## PACSIN2 Protein kinase C and casein kinase substrate in neurons protein 2 in Homo sapiens (entries 1 to 267 of 1070)

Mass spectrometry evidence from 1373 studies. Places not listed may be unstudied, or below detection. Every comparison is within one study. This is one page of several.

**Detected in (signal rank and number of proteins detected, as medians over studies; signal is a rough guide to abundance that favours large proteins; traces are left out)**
  K029A cells [#24 of 6600 (1 study)]
  skin-derived mast cells [#220 of 4100 (1 study)]
  pericytes (Homo sapiens with Severe acute respiratory syndrome coronavirus 2) [#340 of 6500 (1 study)]
  synovial membrane [#360 of 7000 (1 study)]
  pericytes (Homo sapiens with Human immunodeficiency virus 1 with Severe acute respiratory syndrome coronavirus 2) [#350 of 6500 (1 study)]
  Hep3B2.1-7 cells [#360 of 6600 (1 study)]
  451Lu cells [#280 of 4000 (1 study)]
  KM12L4a cells [#340 of 5600 (1 study)]
  T2 cells [#310 of 4700 (1 study)]
  renal proximal tubular epithelial cells [#390 of 7500 (1 study)]
  renal proximal tubular epithelial cells (Homo sapiens with BK polyomavirus) [#410 of 7500 (1 study)]
  HK-2 cells (Homo sapiens with Severe acute respiratory syndrome coronavirus 2) [#330 of 4300 (1 study)]
  Huh7 cells (Homo sapiens with SARS coronavirus) [#410 of 6500 (1 study)]
  SNU-423 cells [#410 of 6600 (1 study)]
  Calu-3 cells (Homo sapiens with Severe acute respiratory syndrome coronavirus 2) [#450 of 7400 (4 studies, 270 to 650)]
  SK-MEL-28 cells [#440 of 7000 (2 studies, 310 to 580)]
  MEL202 R625G-DEG cells [#470 of 7900 (1 study)]
  cartilage chondrocytes [#300 of 3100 (1 study)]
  THP-1 macrophages (Homo sapiens with Vaccinia virus) [#470 of 7200 (1 study)]
  CHME3 cells [#350 of 3800 (1 study)]
  luminal progenitor cells [#440 of 5800 (1 study)]
  prostate cancer organoids [#480 of 7100 (1 study)]
  AC16 cells (Homo sapiens with Severe acute respiratory syndrome coronavirus 2) [#400 of 4400 (1 study)]
  trophoblast stem cells [#440 of 5200 (2 studies, 280 to 600)]
  SK-MEL-239 cells [#430 of 4700 (1 study)]
  WM239A cells [#550 of 7200 (1 study)]
  THP-1 cells (Homo sapiens with Mycobacterium marinum) [#370 of 3100 (1 study)]
  adipose tissue mast cells [#370 of 3000 (1 study)]
  urothelial cells [#590 of 7500 (1 study)]
  iPSC-derived astrocytes (Homo sapiens with JC polyomavirus) [#600 of 7600 (1 study)]
  urothelial cells (Homo sapiens with BK polyomavirus) [#600 of 7500 (1 study)]
  Calu-3 cells [#600 of 7400 (2 studies, 590 to 620)]
  THP-1 macrophages [#450 of 4000 (10 studies, middle half 410 to 500)]
  exocrine pancreas [#540 of 5800 (2 studies, 370 to 710)]
  skin mast cells [#390 of 2900 (1 study)]
  embryoid bodies [#620 of 7200 (1 study)]
  IMR-90 cells [#630 of 7500 (1 study)]
  placenta barrier model [#640 of 7000 (1 study)]
  Caco-2 cells (Homo sapiens with Severe acute respiratory syndrome coronavirus 2) [#550 of 5100 (4 studies, 410 to 730)]
  colon goblet cells [#640 of 6800 (1 study)]
  pericytes [#630 of 6500 (1 study)]
  platelets [#440 of 3100 (7 studies, 170 to 830)]
  SNU-C5 cells (Homo sapiens with Escherichia coli) [#750 of 9100 (1 study)]
  OMM2.5 cells [#460 of 3400 (1 study)]
  LX-2 cells [#680 of 7300 (2 studies, 420 to 950)]
  articular chondrocytes [#680 of 7200 (1 study)]
  kidney tubular epithelial cells [#780 of 9200 (1 study)]
  low-grade serous ovarian carcinoma cell lines [#610 of 5500 (1 study)]
  Caki-2 cells [#380 of 2100 (2 studies)]
  LS180 cells [#880 of 11000 (1 study)]
  MD55A3 cells [#740 of 7700 (1 study)]
  SaOS-2 cells [#710 of 7000 (1 study)]
  blood platelets [#430 of 2600 (4 studies, 240 to 810)]
  VCaP cells [#680 of 6300 (2 studies, 550 to 810)]
  KBM-7 cells [#750 of 7500 (1 study)]
  SNU-C5 cells [#780 of 8000 (1 study)]
  mesangial cells [#730 of 6800 (1 study)]
  NALM-6 cells [#800 of 8100 (1 study)]
  mammary epithelial and breast cancer cell lines [#580 of 4300 (1 study)]
  mature monocyte-derived dendritic cells (Homo sapiens with human herpesvirus 1) [#550 of 3800 (1 study)]
  mature monocyte-derived dendritic cells (Homo sapiens with human herpesvirus 2) [#560 of 3800 (1 study)]
  A-498 cells [#660 of 5300 (2 studies, 630 to 690)]
  NB1 cells [#820 of 8300 (2 studies, 510 to 1100)]
  colon cancer cells [#710 of 6100 (1 study)]
  Hs 578T cells [#680 of 5600 (2 studies, 580 to 780)]
  HFE145 cells [#440 of 2400 (1 study)]
  SEM cells [#820 of 8100 (1 study)]
  induced hepatocytes [#700 of 5900 (1 study)]
  iPSC-derived microglia [#630 of 4800 (4 studies, 490 to 870)]
  SK-N-SH cells (Homo sapiens with Severe acute respiratory syndrome coronavirus 2) [#630 of 4600 (1 study)]
  naive pluripotent stem cells [#610 of 4300 (1 study)]
  colorectal cancer organoids [#740 of 6200 (3 studies, 680 to 760)]
  bronchoalveolar lavage fluid (Homo sapiens with Severe acute respiratory syndrome coronavirus 2) [#250 of 720 (1 study)]
  OECM-1 cells [#770 of 6700 (1 study)]
  microglia [#800 of 7200 (1 study)]
  neutrophils [#510 of 2900 (5 studies, 380 to 710)]
  mature monocyte-derived dendritic cells [#580 of 3800 (1 study)]
  UMRC-2 cells [#470 of 2400 (1 study)]
  monocyte-derived mature dendritic cells (Homo sapiens with Human alphaherpesvirus 2) [#610 of 3900 (1 study)]
  Huh7 cells (Homo sapiens with Severe acute respiratory syndrome coronavirus 2) [#750 of 5900 (2 studies, 300 to 1200)]
  1321N1 cells [#1000 of 11000 (1 study)]
  RC-K8 cells [#880 of 7800 (1 study)]
  monocyte-derived mature dendritic cells (Homo sapiens with Human alphaherpesvirus 1) [#620 of 3900 (1 study)]
  UPMM3 cells [#560 of 3200 (1 study)]
  KM12C cells [#820 of 6800 (1 study)]
  bone marrow stromal stem cells [#610 of 3700 (1 study)]
  iPSC-derived cardioids [#680 of 4600 (1 study)]
  cancer cell lines [#840 of 6900 (2 studies, 710 to 980)]
  retinal pigment epithelium [#860 of 7100 (1 study)]
  monocyte-derived mature dendritic cells [#640 of 3900 (1 study)]
  SNU-387 cells [#820 of 6300 (2 studies, 430 to 1200)]
  TIG-3 cells [#840 of 6700 (1 study)]
  podocytes [#540 of 2700 (2 studies, 490 to 580)]
  1BR3-hTERT cells [#900 of 7400 (1 study)]
  LPS141 cells [#950 of 8200 (1 study)]
  92-1 cells [#570 of 2900 (1 study)]
  blood serum [#380 of 1300 (1 study)]
  proximal tubular epithelial cells [#840 of 6400 (1 study)]
  hepatocyte-like cells [#610 of 3300 (1 study)]
  peripheral blood leukocytes [#680 of 4100 (1 study)]
  H441 cells [#940 of 7600 (3 studies, 810 to 1800)]
  SiHa cells (Homo sapiens with Human papillomavirus type 16) [#680 of 3900 (1 study)]
  PLB-985 cells [#830 of 5900 (1 study)]
  WM-266-4 cells [#540 of 2500 (1 study)]
  iPSC-derived myoblasts [#820 of 5700 (1 study)]
  pancreatic neuroendocrine neoplasm [#910 of 7000 (1 study)]
  transplanted colon organoids [#750 of 4700 (1 study)]
  COR-L24 cells [#1000 of 8500 (1 study)]
  fibroblasts (Homo sapiens with human cytomegalovirus) [#890 of 6600 (1 study)]
  LNCaP AI cells [#910 of 6700 (1 study)]
  Caco-2 cells [#780 of 4900 (6 studies, 380 to 1400)]
  RS4;11 cells [#850 of 5800 (1 study)]
  cervical squamous cell carcinoma cells [#890 of 6300 (1 study)]
  HFFF-TERT fibroblasts (Homo sapiens with Human betaherpesvirus 5) [#940 of 7000 (2 studies, 550 to 1300)]
  melanoma [#960 of 7300 (3 studies, 350 to 980)]
  MCF7 and T47D cells [#970 of 7400 (1 study)]
  MOLT-4 cells [#840 of 5600 (2 studies, 780 to 910)]
  PSN1 cells [#1100 of 8900 (1 study)]
  cholangiocytes [#980 of 7500 (1 study)]
  CFPAC-1 cells [#530 of 2200 (2 studies, 440 to 630)]
  pleura [#850 of 5500 (1 study)]
  peripheral blood mononuclear cells [#880 of 5900 (5 studies, 470 to 1400)]
  KG-1 cells [#890 of 6000 (1 study)]
  OE19 cells [#660 of 3200 (1 study)]
  BJ-5ta cells [#930 of 6400 (1 study)]
  SET-2 cells [#890 of 5900 (1 study)]
  GSC456 glioblastoma stem cells [#970 of 7000 (1 study)]
  HLE-B3 cells [#790 of 4600 (1 study)]
  HPAC cells [#570 of 2400 (3 studies, 440 to 670)]
  HFFF-TERT fibroblasts (Homo sapiens with Vaccinia virus) [#980 of 6900 (2 studies, 960 to 990)]
  BeWo b30 cells [#750 of 4000 (1 study)]
  NCI-H1568 cells [#1000 of 7200 (1 study)]
  ML-2 cells [#910 of 5800 (1 study)]
  LS1034 cells [#1100 of 7900 (1 study)]
  HFFF-TERT fibroblasts [#1000 of 6900 (2 studies, 930 to 1100)]
  lymphoma cell lines [#1200 of 9100 (1 study)]
  iPSC-derived macrophages [#810 of 4500 (4 studies, 760 to 3100)]
  HFFF-TERT fibroblasts (Homo sapiens with human cytomegalovirus) [#920 of 5800 (1 study)]
  foreskin fibroblasts [#660 of 3000 (3 studies, 550 to 1800)]
  cancer-associated fibroblasts [#1000 of 6700 (2 studies, 440 to 1600)]
  Huh7 cells (Homo sapiens with MERS coronavirus) [#1000 of 6900 (1 study)]
  SU-DIPGXIII cells [#620 of 2600 (1 study)]
  fibroblasts (Homo sapiens with Murine respirovirus) [#1000 of 7300 (1 study)]
  ACHN cells [#720 of 3400 (1 study)]
  EBC-1 cells [#870 of 5000 (2 studies, 520 to 1200)]
  intermediate monocytes [#790 of 4100 (1 study)]
  U1 cells (Homo sapiens with Human immunodeficiency virus 1) [#990 of 6400 (1 study)]
  iPSC-derived dopaminergic neurons [#1200 of 8800 (1 study)]
  endothelial colony forming cells [#1100 of 8300 (1 study)]
  pancreas [#740 of 3600 (6 studies, 630 to 1100)]
  telencephalic organoids [#950 of 5900 (1 study)]
  JHOC-5 cells [#1000 of 6900 (2 studies, 580 to 1500)]
  granulosa cells [#790 of 4000 (4 studies, 750 to 950)]
  kidney cortex [#850 of 4600 (2 studies, 750 to 950)]
  OMM2.3 cells [#720 of 3300 (1 study)]
  BT-549 cells [#960 of 5900 (4 studies, 650 to 1800)]
  astrocytes (Homo sapiens with Severe acute respiratory syndrome coronavirus 2) [#940 of 5600 (1 study)]
  LM2 cells [#1100 of 7400 (1 study)]
  EGI-1 cells [#950 of 5800 (1 study)]
  metastatic pancreatic ductal adenocarcinoma tumor [#1000 of 7000 (1 study)]
  Ishikawa cells [#920 of 5400 (2 studies, 600 to 1200)]
  Flp-In T-REx 293 cells [#1200 of 8300 (1 study)]
  mesenchymal stem cells [#1000 of 6300 (3 studies, 950 to 1100)]
  spleen [#720 of 3200 (1 study)]
  KCNR cells [#1200 of 8700 (1 study)]
  RD cells (Homo sapiens with Enterovirus A71) [#640 of 2600 (1 study)]
  AML cells [#970 of 5800 (4 studies, 680 to 1500)]
  OKF6/TERT1 cells [#820 of 4100 (1 study)]
  SUM159PT cells [#950 of 5600 (5 studies, 760 to 2400)]
  MAST109 cells [#1200 of 8700 (1 study)]
  A549 cells (Homo sapiens with Simian adenovirus Y25 with Severe acute respiratory syndrome coronavirus 2) [#1000 of 6400 (1 study)]
  cerebellum [#790 of 3700 (5 studies, 640 to 1500)]
  honeycomb cyst airway [#770 of 3500 (1 study)]
  HCT-15 cells [#990 of 5900 (2 studies, 950 to 1000)]
  diffuse intrinsic pontine glioma cells [#800 of 3800 (1 study)]
  adrenal gland [#1000 of 6300 (3 studies, 960 to 1200)]
  colon submucosa/wall [#710 of 3000 (1 study)]
  monocyte-derived macrophages [#810 of 3900 (10 studies, middle half 640 to 980)]
  2-cell embryo [#1000 of 6100 (1 study)]
  B cells [#870 of 4400 (2 studies, 720 to 1000)]
  HepG2 cells [#1000 of 6000 (20 studies, middle half 790 to 1100)]
  infrarenal aorta [#630 of 2300 (1 study)]
  RCC4 cells [#1000 of 6300 (1 study)]
  cardiac endothelial cells [#1200 of 8400 (1 study)]
  KM12SM cells [#1100 of 6700 (1 study)]
  alveolar type 2 epithelial cells [#670 of 2600 (1 study)]
  SeAx cells [#780 of 3500 (1 study)]
  pancreatic cancer cell lines [#790 of 3500 (1 study)]
  MDA-MB-415 cells [#850 of 4000 (1 study)]
  cultured adipocytes [#1000 of 6000 (1 study)]
  lung alveoli [#550 of 1700 (1 study)]
  A549 cells [#1100 of 6200 (29 studies, middle half 900 to 1200)]
  UPMD2 cells [#760 of 3200 (1 study)]
  bronchial epithelial cells (Homo sapiens with Severe acute respiratory syndrome coronavirus 2) [#990 of 5400 (1 study)]
  prefrontal cortex [#960 of 5100 (2 studies, 700 to 1200)]
  Huh7 cells [#1100 of 7000 (12 studies, middle half 900 to 1300)]
  hematopoietic stem cells [#800 of 3500 (1 study)]
  left atrium [#980 of 5300 (1 study)]
  LOUCY cells [#820 of 3600 (1 study)]
  blood outgrowth endothelial cells [#1200 of 8300 (1 study)]
  293T cells (Homo sapiens with Severe acute respiratory syndrome coronavirus 2) [#1200 of 7600 (1 study)]
  KM12 cells [#1000 of 5500 (2 studies, 500 to 1500)]
  NCI-H1975 cells [#1000 of 5500 (2 studies, 750 to 1300)]
  differentiated neural progenitor cells [#1100 of 5900 (1 study)]
  stem cell-derived cerebral organoids [#1000 of 5600 (1 study)]
  tumor [#1100 of 6200 (1 study)]
  blood neutrophils [#810 of 3500 (10 studies, middle half 520 to 940)]
  right atrium [#990 of 5200 (2 studies, 890 to 1100)]
  Merkel cell carcinoma xenograft tumor (Homo sapiens with Mus musculus) [#1400 of 11000 (1 study)]
  SW480 cells [#1100 of 6700 (8 studies, middle half 990 to 1300)]
  thoracic aorta [#1100 of 6800 (1 study)]
  right atrial appendage [#860 of 3900 (1 study)]
  tumor-associated macrophages [#940 of 4700 (2 studies, 760 to 1100)]
  lung endothelial cells [#1300 of 8500 (1 study)]
  SW1990 cells [#1200 of 7000 (1 study)]
  HFFF2 cells [#1100 of 6700 (1 study)]
  iPSC-derived midbrain progenitor cells [#1100 of 6700 (1 study)]
  medulloblastoma [#1200 of 7700 (2 studies, 820 to 1600)]
  occipital artery [#900 of 4200 (1 study)]
  BT-20 cells [#1100 of 6000 (2 studies, 900 to 1300)]
  liver endothelial cells [#1300 of 8400 (1 study)]
  trophectoderm-like cells [#1300 of 8600 (1 study)]
  SKOV3-IP1 cells [#1100 of 6300 (1 study)]
  lentoid bodies [#1300 of 8700 (1 study)]
  Mast97 cells [#1300 of 8700 (1 study)]
  intrahepatic cholangiocarcinoma cell lines [#720 of 2700 (1 study)]
  MRC-5 cells (Homo sapiens with Simian adenovirus Y25 with Severe acute respiratory syndrome coronavirus 2) [#1100 of 5900 (1 study)]
  PL45 cells [#700 of 2500 (1 study)]
  heart left ventricle [#1000 of 5500 (3 studies, 960 to 1800)]
  hTERT RPE-1 cells [#1200 of 7100 (3 studies, 1000 to 1400)]
  germinal vesicle oocytes [#1100 of 6000 (1 study)]
  ABC-1 cells [#810 of 3300 (1 study)]
  A431 cells [#1100 of 6200 (4 studies, 1000 to 1600)]
  MFM223 and MDA-MB-231 cells [#1200 of 6900 (1 study)]
  breast cell lines [#680 of 2300 (1 study)]
  jejunal enteroids [#1200 of 6700 (1 study)]
  ovarian clear cell carcinoma cells [#1100 of 6100 (1 study)]
  PL-21 cells [#1100 of 5700 (1 study)]
  A549 cells (Homo sapiens with Influenza A virus) [#1200 of 7100 (4 studies, 820 to 1600)]
  nasal epithelium ALI culture (Homo sapiens with Severe acute respiratory syndrome coronavirus 2) [#940 of 4300 (1 study)]
  AC16 cells [#1200 of 6500 (2 studies, 1100 to 1200)]
  nasal epithelium ALI culture [#940 of 4300 (1 study)]
  PeTa cells [#870 of 3700 (1 study)]
  kidney tubulointerstitium [#1200 of 6800 (1 study)]
  frontal cortex [#910 of 3900 (4 studies, 220 to 1700)]
  EOL-1 cells [#1100 of 5900 (1 study)]
  lung [#830 of 3200 (10 studies, middle half 710 to 1100)]
  T24 cells [#960 of 4400 (4 studies, 530 to 1200)]
  cultured breast cell line [#1200 of 6900 (1 study)]
  lung tumor [#1000 of 4700 (5 studies, 660 to 1100)]
  HEK293T cells (Homo sapiens with Severe acute respiratory syndrome coronavirus 2) [#1100 of 5200 (1 study)]
  colon organoids [#850 of 3300 (3 studies, 790 to 910)]
  placental villi [#830 of 3200 (1 study)]
  Mono-Mac-6 cells [#1100 of 6000 (1 study)]
  SD-1 cells [#1100 of 5700 (1 study)]
  bronchial epithelial cells (Homo sapiens with Severe acute respiratory syndrome-related coronavirus) [#1100 of 5400 (1 study)]
  colon [#970 of 4400 (7 studies, 480 to 1400)]
  kidney [#820 of 3100 (8 studies, middle half 730 to 1000)]
  OCI-AML2 cells [#1100 of 6100 (1 study)]
  leukemic stem/progenitor cells [#1300 of 7800 (1 study)]
  HT-29 cells [#1300 of 7500 (5 studies, 470 to 2000)]
  valve interstitial cells [#1300 of 7600 (1 study)]
  placental villi (Homo sapiens with Zika virus) [#840 of 3200 (1 study)]
  KG-1a cells [#1100 of 6000 (1 study)]
  aortic endothelial cells [#1200 of 6100 (2 studies, 1000 to 1300)]
  OVCAR-8 cells [#960 of 4100 (2 studies, 740 to 1200)]
  RPTEC/TERT1 cells [#860 of 3300 (2 studies, 640 to 1100)]